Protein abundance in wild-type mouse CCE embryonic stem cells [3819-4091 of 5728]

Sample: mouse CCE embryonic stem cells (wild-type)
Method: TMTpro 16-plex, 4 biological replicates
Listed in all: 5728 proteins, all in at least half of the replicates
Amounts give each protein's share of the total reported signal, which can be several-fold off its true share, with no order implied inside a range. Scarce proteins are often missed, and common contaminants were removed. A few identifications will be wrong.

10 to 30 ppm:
Akap13 [E9Q394]
Arid3b [Q9Z1N7]
Bola2 [Q8BGS2]
Calcoco1 [Q8CGU1]
Cog6 [Q8R3I3]
Ddx51 [Q6P9R1]
Ercc1 [P07903]
Fsd1 [Q7TPM6]
Kat8 [Q9D1P2]
Marchf5 [Q3KNM2]
Mau2 [Q9D2X5]
Mrpl3 [Q99N95]
Mybl2 [P48972]
Ndufb3 [Q9CQZ6]
Paxbp1 [P58501]
Q80WR5 (UPF0688 protein C1orf174 homolog)
Tnrc6c [Q3UHC0]

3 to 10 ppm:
Aagab [Q8R2R3]
Aak1 [Q3UHJ0]
Abitram [Q80ZQ9]
Abl2 [Q4JIM5]
Abraxas2 [Q3TCJ1]
Adam17 [Q9Z0F8]
Agpat4 [Q8K4X7]
Agpat5 [Q9D1E8]
Aifm2 [Q8BUE4]
Amacr [O09174]
Amdhd2 [Q8JZV7]
Amph [Q7TQF7]
Ank2 [Q8C8R3]
Appl2 [Q8K3G9]
Arid2 [E9Q7E2]
Arnt [P53762]
Aspm [Q8CJ27]
Atf1 [P81269]
Atf2 [P16951]
Atg3 [Q9CPX6]
Atp6v0a1 [Q9Z1G4]
Atr [Q9JKK8]
B3glct [Q8BHT6]
Babam1 [Q3UI43]
Bicd2 [Q921C5]
Bin1 [O08539]
Brat1 [Q8C3R1]
Bri3bp [Q8BXV2]
Bsdc1 [Q80Y55]
Bud13 [Q8R149]
C1d [O35473]
Camk1d [Q8BW96]
Carmil1 [Q6EDY6]
Ccdc14 [Q8K2J4]
Ccdc50 [Q810U5]
Ccdc85c [E9Q6B2]
Ccnb2 [P30276]
Ccnt1 [Q9QWV9]
Cdkn2aipnl [Q9D211]
Cdyl2 [Q9D5D8]
Cenpp [Q9CZ92]
Cep41 [Q99NF3]
Chchd6 [Q91VN4]
Chd1 [P40201]
Chd9 [Q8BYH8]
Chek2 [Q9Z265]
Chmp6 [P0C0A3]
Chp1 [P61022]
Cmss1 [Q9CZT6]
Coro1a [O89053]
Cryl1 [Q99KP3]
Csrp1 [P97315]
Cyp20a1 [Q8BKE6]
Dag1 [Q62165]
Dcaf11 [Q91VU6]
Dcaf8 [Q8N7N5]
Dck [P43346]
Ddrgk1 [Q80WW9]
Ddx55 [Q6ZPL9]
Decr2 [Q9WV68]
Dffa [O54786]
Dip2b [Q3UH60]
Dmwd [Q08274]
Dpf1 [Q9QX66]
Dpysl3 [Q62188]
DSCC1 [Q14AI0]
Dus1l [Q8C2P3]
Dusp3 [Q9D7X3]
Dynlt1 [P51807]
Eef1akmt1 [Q9CY45]
Ehbp1 [Q69ZW3]
Elavl2 [Q60899]
Elovl5 [Q8BHI7]
Entpd6 [Q3U0P5]
Eps15 [P42567]
Eps8 [Q08509]
Esyt2 [Q3TZZ7]
Fanca [Q9JL70]
Fbxo3 [Q9DC63]
Fbxo38 [Q8BMI0]
Fem1c [Q8CEF1]
Fhip1b [Q3U2I3]
Fhod1 [Q6P9Q4]
Fiz1 [Q9WTJ4]
Flot2 [Q60634]
Fyttd1 [Q91Z49]
Galk2 [Q68FH4]
Gbx2 [P48031]
Gemin7 [Q9CWY4]
Gemin8 [Q8BHE1]
Ggt1 [Q60928]
Ghdc [Q99J23]
Glrx5 [Q80Y14]
Gmds [Q8K0C9]
Gmeb2 [P58929]
Gopc [Q8BH60]
Gpalpp1 [Q69ZC8]
Gpatch8 [A2A6A1]
Gprasp1 [Q5U4C1]
Grpel2 [O88396]
Gsto1 [O09131]
Gstz1 [Q9WVL0]
Gtf3c4 [Q8BMQ2]
Gys1 [Q9Z1E4]
Hook3 [Q8BUK6]
Hykk [Q5U5V2]
Iap [P03975]
Ibtk [Q6ZPR6]
Igfbp2 [P47877]
Ints2 [Q80UK8]
Ipo13 [Q8K0C1]
Itpkc [Q7TS72]
Itpr1 [P11881]
Kat7 [Q5SVQ0]
Katnb1 [Q8BG40]
Kctd5 [Q8VC57]
Kif3b [Q61771]
Kif7 [B7ZNG0]
Klhl13 [Q80TF4]
Klhl9 [Q6ZPT1]
Krr1 [Q8BGA5]
Lage3 [Q9CR70]
Lrch4 [Q921G6]
Lrrc8d [Q8BGR2]
Maip1 [Q8BHE8]
Map3k3 [Q61084]
Mapda [Q80SY6]
Mapre2 [Q8R001]
Mars2 [Q499X9]
Mcat [Q8R3F5]
Mcph1 [Q7TT79]
Mecr [Q9DCS3]
Med20 [Q9R0X0]
Mipep [A6H611]
Mitd1 [Q8VDV8]
Mphosph6 [Q9D1Q1]
Mrps24 [Q9CQV5]
Mrps25 [Q9D125]
Mrrf [Q9D6S7]
Mtmr1 [Q9Z2C4]
Mtmr12 [Q80TA6]
Mtmr3 [Q8K296]
Mtpap [Q9D0D3]
Mtss1 [Q8R1S4]
Naa38 [Q9D2U5]
Nceh1 [Q8BLF1]
Ndufb6 [Q3UIU2]
Nfat5 [Q9WV30]
Nol10 [Q5RJG1]
Nol6 [Q8R5K4]
Nradd [Q8CJ26]
Nsmce2 [Q91VT1]
Nsun4 [Q9CZ57]
Ntmt1 [Q8R2U4]
Nufip1 [Q9QXX8]
Ooep [Q9CWE6]
Orc6 [Q9WUJ8]
Osbpl10 [S4R1M9]
Osbpl11 [Q8CI95]
Pals2 [Q9JLB0]
Pan2 [Q8BGF7]
Pars2 [Q8CFI5]
Pbrm1 [Q8BSQ9]
Pcif1 [P59114]
Pcmt1 [P23506]
Pex1 [Q5BL07]
Pex16 [Q91XC9]
Phaf1 [Q922R1]
Pigs [Q6PD26]
Plcg2 [Q8CIH5]
Plscr1 [Q9JJ00]
Poglut2 [Q9JHP7]
Polr2d [Q9D7M8]
Polr3f [Q921X6]
Pop5 [Q9DB28]
Ppfia3 [P60469]
Ppp6r1 [Q7TSI3]
Ptrhd1 [D3Z4S3]
Pttg1ip [Q8R143]
Q8K039 (Uncharacterized protein KIAA1143 homolog)
Q8R3Y5 (Uncharacterized protein C19orf47 homolog)
Q9CWU4 (UPF0690 protein C1orf52 homolog)
Rabgef1 [Q9JM13]
Rela [Q04207]
Rhbdf2 [Q80WQ6]
Ripk1 [Q60855]
Rnf4 [Q9QZS2]
Rwdd4 [Q9CPR1]
Satb1 [Q60611]
Sbno2 [Q7TNB8]
Sdf2 [Q9DCT5]
Sfxn3 [Q91V61]
Sgf29 [Q9DA08]
Sh3bgrl2 [Q8BG73]
Shoc2 [O88520]
Sinhcaf [Q8C8M1]
Slbp [P97440]
Slc25a22 [Q9D6M3]
Slc25a30 [Q9CR58]
Slc27a4 [Q91VE0]
Slc35e1 [Q8CD26]
Slc38a10 [Q5I012]
Slirp [Q9D8T7]
Snap47 [Q8R570]
Snapin [Q9Z266]
Spag9 [Q58A65]
Srxn1 [Q9D975]
Stx16 [Q8BVI5]
Stx8 [O88983]
Syne2 [Q6ZWQ0]
Taf1b [P97358]
Taf2 [Q8C176]
Talpid3 [E9PV87]
Taok3 [Q8BYC6]
Tbcel [Q8C5W3]
Tcf7l1 [Q9Z1J1]
Telo2 [Q9DC40]
Tmtc3 [Q8BRH0]
Tnrc6a [Q3UHK8]
Tor1aip1 [Q921T2]
Tp53bp2 [Q8CG79]
Trappc12 [Q8K2L8]
Trappc3 [O55013]
Trappc4 [Q9ES56]
Trappc9 [Q3U0M1]
Trim32 [Q8CH72]
Trim6 [Q8BGE7]
Ttc33 [Q9D6K7]
Txn2 [P97493]
Tyw1 [Q8BJM7]
Uaca [Q8CGB3]
Ube2f [Q9CY34]
Uevld [Q3U1V6]
Ulk1 [O70405]
Uqcc1 [Q9CWU6]
Usp11 [Q99K46]
Usp36 [B1AQJ2]
Vamp4 [O70480]
Vps41 [Q5KU39]
Vps52 [Q8C754]
Vps53 [Q8CCB4]
Vps72 [Q62481]
Wbp4 [Q61048]
Wdr62 [Q3U3T8]
Wwc1 [Q5SXA9]
Wwp2 [Q9DBH0]
Xaf1 [Q5NBU8]
Zc3h8 [Q9JJ48]
Zdhhc5 [Q8VDZ4]
Zfp36l1 [P23950]
Zfp809 [G3X9G7]
Zmym5 [Q3U2E2]
Znf428 [Q8C1M2]
Znf654 [Q9DAU9]
Znf830 [Q8R1N0]
Zswim8 [Q3UHH1]